# Proteome of chronically versus acutely stimulated human T cells at day 6 (1 to 314 of 629)

Primary human T cells were stimulated either chronically, an in vitro model of exhaustion, or once (acute), and compared six days after the start of culture. Exhausted T cells typically carry inhibitory receptors such as LAG3 and have reduced capacity to respond to further stimulation.

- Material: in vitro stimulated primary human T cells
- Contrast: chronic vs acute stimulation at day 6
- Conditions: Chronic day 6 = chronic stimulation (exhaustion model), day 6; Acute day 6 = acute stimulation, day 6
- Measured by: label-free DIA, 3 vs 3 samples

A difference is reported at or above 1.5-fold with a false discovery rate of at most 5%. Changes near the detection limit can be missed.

Of 4406 proteins tested, 248 were higher and 381 lower in “Chronic day 6” than in “Acute day 6”.

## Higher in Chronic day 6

| Gene | Description | Fold | Consistent replicates |
| --- | --- | --- | --- |
| NOC3L | Nucleolar complex protein 3 homolog | 18x | 3/3 |
| ZDHHC13 | Palmitoyltransferase ZDHHC13 | 17x | 3/3 |
| CLP1 | Polyribonucleotide 5'-hydroxyl-kinase Clp1 | 12x | 3/3 |
| LAG3 | Lymphocyte activation gene 3 protein | 11x | 3/3 |
| XCL1 | Lymphotactin | 9x | 3/3 |
| TBC1D2B | TBC1 domain family member 2B | 7.6x | 3/3 |
| ZBTB32 | Zinc finger and BTB domain-containing protein 32 | 7.3x | 3/3 |
| GZMB | Granzyme B | 6x | 3/3 |
| NDFIP2 | NEDD4 family-interacting protein 2 | 5.7x | 3/3 |
| SLC39A14 | Metal cation symporter ZIP14 | 5.4x | 3/3 |
| SLC25A32 | Solute carrier family 25 member 32 | 5.1x | 3/3 |
| JUNB | Transcription factor JunB | 5.1x | 3/3 |
| YRDC | Threonylcarbamoyl-AMP synthase | 5x | 3/3 |
| BATF3 | Basic leucine zipper transcriptional factor ATF-like 3 | 4.8x | 3/3 |
| RILPL2 | RILP-like protein 2 | 4.8x | 3/3 |
| SLC7A5 | Large neutral amino acids transporter small subunit 1 | 4.8x | 3/3 |
| JUND | Transcription factor JunD | 4.7x | 3/3 |
| NAMPT | Nicotinamide phosphoribosyltransferase | 4.6x | 3/3 |
| RFTN1 | Raftlin | 4.6x | 3/3 |
| AKAP1 | A-kinase anchor protein 1, mitochondrial | 4.4x | 3/3 |
| SH2D2A | SH2 domain-containing protein 2A | 4.4x | 3/3 |
| SATB1 | DNA-binding protein SATB1 | 4.3x | 3/3 |
| AHR | Aryl hydrocarbon receptor | 4.3x | 3/3 |
| MCAM | Cell surface glycoprotein MUC18 | 4.2x | 3/3 |
| EED | Polycomb protein EED | 4.2x | 3/3 |
| CTH | Cystathionine gamma-lyase | 4.1x | 3/3 |
| RPS19BP1 | Active regulator of SIRT1 | 4.1x | 3/3 |
| GRAMD1A | Protein Aster-A | 3.7x | 3/3 |
| ICAM1 | Intercellular adhesion molecule 1 | 3.7x | 3/3 |
| PPP6R2 | Serine/threonine-protein phosphatase 6 regulatory subunit 2 | 3.6x | 3/3 |
| TOP2A | DNA topoisomerase 2-alpha | 3.6x | 3/3 |
| SLC3A2 | Amino acid transporter heavy chain SLC3A2 | 3.5x | 3/3 |
| SIRT1 | NAD-dependent protein deacetylase sirtuin-1 | 3.4x | 3/3 |
| NPM3 | Nucleoplasmin-3 | 3.4x | 3/3 |
| GNL3 | Guanine nucleotide-binding protein-like 3 | 3.4x | 3/3 |
| TIMM23 | Mitochondrial import inner membrane translocase subunit Tim23 | 3.3x | 3/3 |
| RBM19 | Probable RNA-binding protein 19 | 3.3x | 3/3 |
| TIMMDC1 | Complex I assembly factor TIMMDC1, mitochondrial | 3.3x | 3/3 |
| PSTPIP2 | Proline-serine-threonine phosphatase-interacting protein 2 | 3.3x | 3/3 |
| PINX1 | PIN2/TERF1-interacting telomerase inhibitor 1 | 3.3x | 3/3 |
| TBC1D4 | TBC1 domain family member 4 | 3.2x | 3/3 |
| IVNS1ABP | Influenza virus NS1A-binding protein | 3.2x | 3/3 |
| BCL2L1 | Bcl-2-like protein 1 | 3.2x | 3/3 |
| RAB13 | Ras-related protein Rab-13 | 3.2x | 3/3 |
| TNFAIP3 | Tumor necrosis factor alpha-induced protein 3 | 3.2x | 3/3 |
| PNN | Pinin | 3.1x | 3/3 |
| RAB9A | Ras-related protein Rab-9A | 3.1x | 3/3 |
| GPT2 | Alanine aminotransferase 2 | 3.1x | 3/3 |
| UTP20 | Small subunit processome component 20 homolog | 3x | 3/3 |
| DCAF13 | DDB1- and CUL4-associated factor 13 | 3x | 3/3 |
| SMARCA4 | SWI/SNF-related matrix-associated actin-dependent regulator of chromatin subfamily A member 4 | 3x | 3/3 |
| BAZ1A | Bromodomain adjacent to zinc finger domain protein 1A | 3x | 3/3 |
| KIF3B | Kinesin-like protein KIF3B | 2.9x | 3/3 |
| DDX21 | Nucleolar RNA helicase 2 | 2.9x | 3/3 |
| GOLIM4 | Golgi integral membrane protein 4 | 2.9x | 3/3 |
| SEC11C | Signal peptidase complex catalytic subunit SEC11C | 2.9x | 3/3 |
| PYCR1 | Pyrroline-5-carboxylate reductase 1, mitochondrial | 2.9x | 3/3 |
| IL4I1 | L-amino-acid oxidase | 2.8x | 3/3 |
| DIMT1 | Dimethyladenosine transferase | 2.8x | 3/3 |
| CDK6 | Cyclin-dependent kinase 6 | 2.8x | 3/3 |
| C2CD2L | Phospholipid transfer protein C2CD2L | 2.8x | 3/3 |
| CCNB1 | G2/mitotic-specific cyclin-B1 | 2.8x | 3/3 |
| MFN2 | Mitofusin-2 | 2.8x | 3/3 |
| TMEM70 | Transmembrane protein 70, mitochondrial | 2.8x | 3/3 |
| LTV1 | Protein LTV1 homolog | 2.7x | 3/3 |
| CHP1 | Calcineurin B homologous protein 1 | 2.7x | 3/3 |
| CD55 | Complement decay-accelerating factor | 2.7x | 3/3 |
| RCN2 | Reticulocalbin-2 | 2.7x | 3/3 |
| SERPINH1 | Serpin H1 | 2.7x | 3/3 |
| FAM3C | Protein FAM3C | 2.7x | 3/3 |
| POLR3D | DNA-directed RNA polymerase III subunit RPC4 | 2.7x | 3/3 |
| CDC123 | Translation initiation factor eIF2 assembly protein | 2.7x | 3/3 |
| EMG1 | Ribosomal RNA small subunit methyltransferase NEP1 | 2.6x | 3/3 |
| SLC1A5 | Neutral amino acid transporter B(0) | 2.6x | 3/3 |
| TMA16 | Translation machinery-associated protein 16 | 2.6x | 3/3 |
| QPCTL | Glutaminyl-peptide cyclotransferase-like protein | 2.6x | 3/3 |
| SAFB2 | Scaffold attachment factor B2 | 2.6x | 3/3 |
| SLX9 | Ribosome biogenesis protein SLX9 homolog | 2.5x | 3/3 |
| NFKB2 | Nuclear factor NF-kappa-B p100 subunit | 2.5x | 3/3 |
| CD70 | CD70 antigen | 2.5x | 3/3 |
| TFRC | Transferrin receptor protein 1 | 2.5x | 3/3 |
| IRF2BPL | Probable E3 ubiquitin-protein ligase IRF2BPL | 2.5x | 3/3 |
| PIP5K1A | Phosphatidylinositol 4-phosphate 5-kinase type-1 alpha | 2.5x | 3/3 |
| WDR36 | WD repeat-containing protein 36 | 2.5x | 3/3 |
| IMP3 | U3 small nucleolar ribonucleoprotein protein IMP3 | 2.5x | 3/3 |
| CALU | Calumenin | 2.5x | 3/3 |
| PNPT1 | Polyribonucleotide nucleotidyltransferase 1, mitochondrial | 2.4x | 3/3 |
| UAP1 | UDP-N-acetylhexosamine pyrophosphorylase | 2.4x | 3/3 |
| NUDT4 | Diphosphoinositol polyphosphate phosphohydrolase 2 | 2.4x | 3/3 |
| GSDME | Gasdermin-E | 2.4x | 3/3 |
| WDR12 | Ribosome biogenesis protein WDR12 | 2.3x | 3/3 |
| HEATR1 | HEAT repeat-containing protein 1 | 2.3x | 3/3 |
| PTRH2 | Peptidyl-tRNA hydrolase 2, mitochondrial | 2.3x | 3/3 |
| GK | Glycerol kinase | 2.3x | 3/3 |
| NOM1 | Nucleolar MIF4G domain-containing protein 1 | 2.3x | 3/3 |
| NOP16 | Nucleolar protein 16 | 2.3x | 3/3 |
| RIOK1 | Serine/threonine-protein kinase RIO1 | 2.3x | 3/3 |
| TMEM33 | Transmembrane protein 33 | 2.3x | 3/3 |
| GPATCH4 | G patch domain-containing protein 4 | 2.3x | 3/3 |
| BCL2L13 | Bcl-2-like protein 13 | 2.3x | 3/3 |
| RRP12 | RRP12-like protein | 2.3x | 3/3 |
| LARP4 | La-related protein 4 | 2.2x | 3/3 |
| TMEM165 | Putative divalent cation/proton antiporter TMEM165 | 2.2x | 3/3 |
| ENDOD1 | Endonuclease domain-containing 1 protein | 2.2x | 3/3 |
| RSL1D1 | Ribosomal L1 domain-containing protein 1 | 2.2x | 3/3 |
| NLN | Neurolysin, mitochondrial | 2.2x | 3/3 |
| YBX3 | Y-box-binding protein 3 | 2.2x | 3/3 |
| RAB3GAP2 | Rab3 GTPase-activating protein non-catalytic subunit | 2.2x | 3/3 |
| GALNT2 | Polypeptide N-acetylgalactosaminyltransferase 2 | 2.2x | 3/3 |
| HVCN1 | Voltage-gated hydrogen channel 1 | 2.2x | 3/3 |
| KATNB1 | Katanin p80 WD40 repeat-containing subunit B1 | 2.2x | 3/3 |
| RHOT1 | Mitochondrial Rho GTPase 1 | 2.1x | 3/3 |
| NOC2L | Nucleolar complex protein 2 homolog | 2.1x | 3/3 |
| ACSL1 | Long-chain-fatty-acid--CoA ligase 1 | 2.1x | 3/3 |
| SYNGR2 | Synaptogyrin-2 | 2.1x | 3/3 |
| MTFP1 | Mitochondrial fission process protein 1 | 2.1x | 3/3 |
| C1QBP | Complement component 1 Q subcomponent-binding protein, mitochondrial | 2.1x | 3/3 |
| SLC25A22 | Mitochondrial glutamate carrier 1 | 2.1x | 3/3 |
| RIF1 | Telomere-associated protein RIF1 | 2.1x | 3/3 |
| SLC38A2 | Sodium-coupled neutral amino acid symporter 2 | 2.1x | 3/3 |
| TM9SF2 | Transmembrane 9 superfamily member 2 | 2.1x | 3/3 |
| IKBIP | Inhibitor of nuclear factor kappa-B kinase-interacting protein | 2.1x | 3/3 |
| BCS1L | Mitochondrial chaperone BCS1 | 2.1x | 3/3 |
| NIFK | MKI67 FHA domain-interacting nucleolar phosphoprotein | 2x | 3/3 |
| LIMA1 | LIM domain and actin-binding protein 1 | 2x | 3/3 |
| PES1 | Pescadillo homolog | 2x | 3/3 |
| PYCR2 | Pyrroline-5-carboxylate reductase 2 | 2x | 3/3 |
| ACSL3 | Fatty acid CoA ligase Acsl3 | 2x | 3/3 |
| DDX55 | ATP-dependent RNA helicase DDX55 | 2x | 3/3 |
| ATAD1 | Outer mitochondrial transmembrane helix translocase | 2x | 3/3 |
| ANKRD17 | Ankyrin repeat domain-containing protein 17 | 2x | 3/3 |
| GNPDA1 | Glucosamine-6-phosphate deaminase 1 | 2x | 3/3 |
| DDX52 | Probable ATP-dependent RNA helicase DDX52 | 2x | 3/3 |
| HPDL | 4-hydroxyphenylpyruvate dioxygenase-like protein | 2x | 3/3 |
| POLR1C | DNA-directed RNA polymerases I and III subunit RPAC1 | 2x | 3/3 |
| BYSL | Bystin | 2x | 3/3 |
| ATP2B1 | Plasma membrane calcium-transporting ATPase 1 | 2x | 3/3 |
| ATAD3A | ATPase family AAA domain-containing protein 3A | 2x | 3/3 |
| EXOSC4 | Exosome complex component RRP41 | 2x | 3/3 |
| CLUH | Clustered mitochondria protein homolog | 1.9x | 3/3 |
| TRIM22 | E3 ubiquitin-protein ligase TRIM22 | 1.9x | 3/3 |
| OTUD6B | Deubiquitinase OTUD6B | 1.9x | 3/3 |
| HNRNPAB | Heterogeneous nuclear ribonucleoprotein A/B | 1.9x | 3/3 |
| TTC27 | Tetratricopeptide repeat protein 27 | 1.9x | 3/3 |
| CELF1 | CUGBP Elav-like family member 1 | 1.9x | 3/3 |
| AK6 | Adenylate kinase isoenzyme 6 | 1.9x | 3/3 |
| HSPA13 | Heat shock 70 kDa protein 13 | 1.9x | 3/3 |
| PLEC | Plectin | 1.9x | 3/3 |
| BOP1 | Ribosome biogenesis protein BOP1 | 1.9x | 3/3 |
| IWS1 | Protein IWS1 homolog | 1.9x | 3/3 |
| RPS23 | Small ribosomal subunit protein uS12 | 1.9x | 3/3 |
| ABCD3 | ATP-binding cassette sub-family D member 3 | 1.8x | 3/3 |
| FAM98A | Protein FAM98A | 1.8x | 3/3 |
| MOGS | Mannosyl-oligosaccharide glucosidase | 1.8x | 3/3 |
| FUT8 | Alpha-(1,6)-fucosyltransferase | 1.8x | 3/3 |
| PSMB6 | Proteasome subunit beta type-6 | 1.8x | 3/3 |
| SMARCA5 | SWI/SNF-related matrix-associated actin-dependent regulator of chromatin subfamily A member 5 | 1.8x | 3/3 |

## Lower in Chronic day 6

| Symbol | Protein | Fold | Consistent replicates |
| --- | --- | --- | --- |
| SELL | L-selectin | 34x | 3/3 |
| ALAD | Delta-aminolevulinic acid dehydratase | 23x | 3/3 |
| LIME1 | Lck-interacting transmembrane adapter 1 | 14x | 3/3 |
| LGALS9 | Galectin-9 | 13x | 3/3 |
| LGALS9B | Galectin-9B | 9.3x | 3/3 |
| BCL10 | B-cell lymphoma/leukemia 10 | 8.2x | 3/3 |
| ITGAM | Integrin alpha-M | 7.9x | 3/3 |
| CD247 | T-cell surface glycoprotein CD3 zeta chain | 7.7x | 3/3 |
| ADA2 | Adenosine deaminase 2 | 7.7x | 3/3 |
| KLF13 | Krueppel-like factor 13 | 7.2x | 3/3 |
| CD84 | SLAM family member 5 | 7.1x | 3/3 |
| CARHSP1 | Calcium-regulated heat-stable protein 1 | 7.1x | 3/3 |
| TNIK | TRAF2 and NCK-interacting protein kinase | 6.8x | 3/3 |
| NDRG1 | Protein NDRG1 | 6.7x | 3/3 |
| BIN2 | Bridging integrator 2 | 6.7x | 3/3 |
| TWF1 | Twinfilin-1 | 6.6x | 3/3 |
| SAMHD1 | Deoxynucleoside triphosphate triphosphohydrolase SAMHD1 | 6.3x | 3/3 |
| SLC12A7 | Solute carrier family 12 member 7 | 6.2x | 3/3 |
| FYB1 | FYN-binding protein 1 | 6.1x | 3/3 |
| GLUL | Glutamine synthetase | 5.9x | 3/3 |
| GIMAP8 | GTPase IMAP family member 8 | 5.9x | 3/3 |
| ARHGAP45 | Rho GTPase-activating protein 45 | 5.7x | 3/3 |
| PTP4A2 | Protein tyrosine phosphatase type IVA 2 | 5.6x | 3/3 |
| SKAP1 | Src kinase-associated phosphoprotein 1 | 5.5x | 3/3 |
| GIMAP4 | GTPase IMAP family member 4 | 5.5x | 3/3 |
| SUN2 | SUN domain-containing protein 2 | 5.4x | 3/3 |
| ITGA4 | Integrin alpha-4 | 5.3x | 3/3 |
| IKBKE | Inhibitor of nuclear factor kappa-B kinase subunit epsilon | 5.3x | 3/3 |
| CASP2 | Caspase-2 | 5.3x | 3/3 |
| PRKACB | cAMP-dependent protein kinase catalytic subunit beta | 5.3x | 3/3 |
| MYO1F | Unconventional myosin-If | 5.3x | 3/3 |
| PTPRCAP | Protein tyrosine phosphatase receptor type C-associated protein | 5.2x | 3/3 |
| NUCB2 | Nucleobindin-2 | 5x | 3/3 |
| RASGRP2 | RAS guanyl-releasing protein 2 | 5x | 3/3 |
| CD3G | T-cell surface glycoprotein CD3 gamma chain | 5x | 3/3 |
| CNN2 | Calponin-2 | 4.9x | 3/3 |
| ICAM2 | Intercellular adhesion molecule 2 | 4.9x | 3/3 |
| CTSA | Lysosomal protective protein | 4.8x | 3/3 |
| CCM2 | Cerebral cavernous malformations 2 protein | 4.7x | 3/3 |
| CHD3 | Chromodomain-helicase-DNA-binding protein 3 | 4.7x | 3/3 |
| ACSS1 | Acetyl-coenzyme A synthetase 2-like, mitochondrial | 4.7x | 3/3 |
| TRAM1 | Translocating chain-associated membrane protein 1 | 4.7x | 3/3 |
| OPTN | Optineurin | 4.6x | 3/3 |
| CENPE | Centromere-associated protein E | 4.6x | 3/3 |
| DPYD | Dihydropyrimidine dehydrogenase [NADP(+)] | 4.6x | 3/3 |
| HLA-DQB1 | HLA class II histocompatibility antigen, DQ beta 1 chain | 4.4x | 3/3 |
| CTSH | Pro-cathepsin H | 4.2x | 2/2 |
| TRB | T cell receptor beta chain MC.7.G5 | 4.2x | 3/3 |
| SLFN5 | Schlafen family member 5 | 4.1x | 3/3 |
| ALOX5AP | Arachidonate 5-lipoxygenase-activating protein | 4.1x | 3/3 |
| CDC25B | M-phase inducer phosphatase 2 | 4x | 3/3 |
| ZGPAT | Zinc finger CCCH-type with G patch domain-containing protein | 3.9x | 3/3 |
| ADD1 | Alpha-adducin | 3.9x | 3/3 |
| CTSS | Cathepsin S | 3.9x | 3/3 |
| ARHGAP15 | Rho GTPase-activating protein 15 | 3.8x | 3/3 |
| GIMAP1 | GTPase IMAP family member 1 | 3.8x | 3/3 |
| SLC35E1 | Solute carrier family 35 member E1 | 3.8x | 3/3 |
| ATP2B4 | Plasma membrane calcium-transporting ATPase 4 | 3.8x | 3/3 |
| LGALS3BP | Galectin-3-binding protein | 3.7x | 3/3 |
| LY75 | Lymphocyte antigen 75 | 3.7x | 3/3 |
| ZNFX1 | NFX1-type zinc finger-containing protein 1 | 3.6x | 3/3 |
| DPP4 | Dipeptidyl peptidase 4 | 3.6x | 3/3 |
| MFGE8 | Lactadherin | 3.5x | 3/3 |
| RASA3 | Ras GTPase-activating protein 3 | 3.5x | 3/3 |
| ADA | Adenosine deaminase | 3.5x | 3/3 |
| WDR62 | WD repeat-containing protein 62 | 3.5x | 3/3 |
| GMFG | Glia maturation factor gamma | 3.5x | 3/3 |
| MITD1 | MIT domain-containing protein 1 | 3.5x | 3/3 |
| SLC1A4 | Neutral amino acid transporter A | 3.5x | 3/3 |
| CLEC2B | C-type lectin domain family 2 member B | 3.5x | 3/3 |
| GRN | Progranulin | 3.4x | 3/3 |
| LMNB1 | Lamin-B1 | 3.4x | 3/3 |
| KIF21A | Kinesin-like protein KIF21A | 3.3x | 3/3 |
| APOL3 | Apolipoprotein L3 | 3.3x | 3/3 |
| TPP1 | Tripeptidyl-peptidase 1 | 3.3x | 3/3 |
| EIPR1 | EARP and GARP complex-interacting protein 1 | 3.2x | 3/3 |
| PCLAF | PCNA-associated factor | 3.2x | 3/3 |
| POGLUT3 | Protein O-glucosyltransferase 3 | 3.2x | 3/3 |
| AIDA | Axin interactor, dorsalization-associated protein | 3.2x | 3/3 |
| CD3D | T-cell surface glycoprotein CD3 delta chain | 3.2x | 3/3 |
| ITGB7 | Integrin beta-7 | 3.2x | 3/3 |
| ARRB1 | Beta-arrestin-1 | 3.1x | 3/3 |
| TBC1D10C | Carabin | 3.1x | 3/3 |
| ITGAL | Integrin alpha-L | 3.1x | 3/3 |
| ITGB1 | Integrin beta-1 | 3.1x | 3/3 |
| ADD3 | Gamma-adducin | 3.1x | 3/3 |
| PDP1 | [Pyruvate dehydrogenase [acetyl-transferring]]-phosphatase 1, mitochondrial | 3.1x | 3/3 |
| THAP11 | THAP domain-containing protein 11 | 3.1x | 3/3 |
| PAK1 | Serine/threonine-protein kinase PAK 1 | 3.1x | 3/3 |
| JAK1 | Tyrosine-protein kinase JAK1 | 3x | 3/3 |
| PPP3CA | Protein phosphatase 3 catalytic subunit alpha | 3x | 3/3 |
| INPP5D | Phosphatidylinositol 3,4,5-trisphosphate 5-phosphatase 1 | 3x | 3/3 |
| DCK | Deoxycytidine kinase | 3x | 3/3 |
| GIMAP5 | GTPase IMAP family member 5 | 3x | 3/3 |
| FGD3 | FYVE, RhoGEF and PH domain-containing protein 3 | 3x | 3/3 |
| CBFB | Core-binding factor subunit beta | 3x | 3/3 |
| CASP1 | Caspase-1 | 2.9x | 3/3 |
| CASP4 | Caspase-4 | 2.9x | 3/3 |
| CD6 | T-cell differentiation antigen CD6 | 2.9x | 3/3 |
| PYCARD | Apoptosis-associated speck-like protein containing a CARD | 2.9x | 3/3 |
| LNPEP | Leucyl-cystinyl aminopeptidase | 2.9x | 3/3 |
| UAP1L1 | UDP-N-acetylhexosamine pyrophosphorylase-like protein 1 | 2.9x | 3/3 |
| STAT1 | Signal transducer and activator of transcription 1-alpha/beta | 2.9x | 3/3 |
| INPP5K | Inositol polyphosphate 5-phosphatase K | 2.9x | 3/3 |
| GBP5 | Guanylate-binding protein 5 | 2.9x | 3/3 |
| SHC1 | SHC-transforming protein 1 | 2.9x | 3/3 |
| PBXIP1 | Pre-B-cell leukemia transcription factor-interacting protein 1 | 2.9x | 3/3 |
| MPRIP | Myosin phosphatase Rho-interacting protein | 2.9x | 3/3 |
| EVL | Ena/VASP-like protein | 2.9x | 3/3 |
| TNFRSF8 | Tumor necrosis factor receptor superfamily member 8 | 2.9x | 3/3 |
| ALDH6A1 | Methylmalonate-semialdehyde/malonate-semialdehyde dehydrogenase [acylating], mitochondrial | 2.8x | 3/3 |
| RASSF2 | Ras association domain-containing protein 2 | 2.8x | 3/3 |
| EVI2B | Protein EVI2B | 2.8x | 3/3 |
| RAB5B | Ras-related protein Rab-5B | 2.8x | 3/3 |
| UGP2 | UTP--glucose-1-phosphate uridylyltransferase | 2.8x | 3/3 |
| ARFIP1 | Arfaptin-1 | 2.8x | 3/3 |
| WDR37 | WD repeat-containing protein 37 | 2.8x | 3/3 |
| RHOH | Rho-related GTP-binding protein RhoH | 2.8x | 3/3 |
| LCK | Tyrosine-protein kinase Lck | 2.7x | 3/3 |
| PECAM1 | Platelet endothelial cell adhesion molecule | 2.7x | 3/3 |
| GIMAP7 | GTPase IMAP family member 7 | 2.7x | 3/3 |
| RIPOR2 | Rho family-interacting cell polarization regulator 2 | 2.7x | 3/3 |
| ISG20 | Interferon-stimulated gene 20 kDa protein | 2.7x | 3/3 |
| TUBGCP6 | Gamma-tubulin complex component 6 | 2.7x | 3/3 |
| NT5C2 | Cytosolic purine 5'-nucleotidase | 2.7x | 3/3 |
| TRAT1 | T-cell receptor-associated transmembrane adapter 1 | 2.7x | 3/3 |
| STMN1 | Stathmin | 2.7x | 3/3 |
| GIMAP6 | GTPase IMAP family member 6 | 2.7x | 3/3 |
| SPN | Leukosialin | 2.6x | 3/3 |
| GSTK1 | Glutathione S-transferase kappa 1 | 2.6x | 3/3 |
| MYO18A | Unconventional myosin-XVIIIa | 2.6x | 3/3 |
| GMFB | Glia maturation factor beta | 2.6x | 3/3 |
| PCIF1 | mRNA (2'-O-methyladenosine-N(6)-)-methyltransferase | 2.6x | 3/3 |
| AACS | Acetoacetyl-CoA synthetase | 2.6x | 3/3 |
| FLOT2 | Flotillin-2 | 2.6x | 3/3 |
| ARHGDIB | Rho GDP-dissociation inhibitor 2 | 2.6x | 3/3 |
| IL2RG | Cytokine receptor common subunit gamma | 2.6x | 3/3 |
| MAP3K7 | Mitogen-activated protein kinase kinase kinase 7 | 2.6x | 3/3 |
| SNX18 | Sorting nexin-18 | 2.6x | 3/3 |
| NUMB | Protein numb homolog | 2.6x | 3/3 |
| RCSD1 | CapZ-interacting protein | 2.6x | 3/3 |
| NPC2 | NPC intracellular cholesterol transporter 2 | 2.5x | 3/3 |
| ARPC5 | Actin-related protein 2/3 complex subunit 5 | 2.5x | 3/3 |
| GNE | Bifunctional UDP-N-acetylglucosamine 2-epimerase/N-acetylmannosamine kinase | 2.5x | 3/3 |
| ATM | Serine-protein kinase ATM | 2.5x | 3/3 |
| CAMK4 | Calcium/calmodulin-dependent protein kinase type IV | 2.5x | 3/3 |
| MAP4K1 | Mitogen-activated protein kinase kinase kinase kinase 1 | 2.4x | 3/3 |
| SMAD3 | Mothers against decapentaplegic homolog 3 | 2.4x | 3/3 |
| NOSIP | Nitric oxide synthase-interacting protein | 2.4x | 3/3 |
| PRKCH | Protein kinase C eta type | 2.4x | 3/3 |
| HS1BP3 | HCLS1-binding protein 3 | 2.4x | 3/3 |
| GRAP2 | GRB2-related adapter protein 2 | 2.4x | 3/3 |
| RNF213 | E3 ubiquitin-protein ligase RNF213 | 2.4x | 3/3 |
| OSTF1 | Osteoclast-stimulating factor 1 | 2.4x | 3/3 |
| TMX4 | Thioredoxin-related transmembrane protein 4 | 2.4x | 3/3 |
| EPB41 | Protein 4.1 | 2.4x | 3/3 |
| IDH2 | Isocitrate dehydrogenase [NADP], mitochondrial | 2.4x | 3/3 |

Chronic stimulation raises the inhibitory receptor LAG3, granzyme B, the chemokine XCL1, the transcription factors ZBTB32 and BATF3, and growth-associated proteins such as the amino acid transporter SLC7A5 and NAMPT. Lower levels include L-selectin, the CD3 zeta chain (CD247), GIMAP GTPases and KLF13, which are typical of quiescent T cells. Because acutely stimulated cells are returning toward rest by this time, part of the difference reflects ongoing activation versus quiescence as well as exhaustion itself.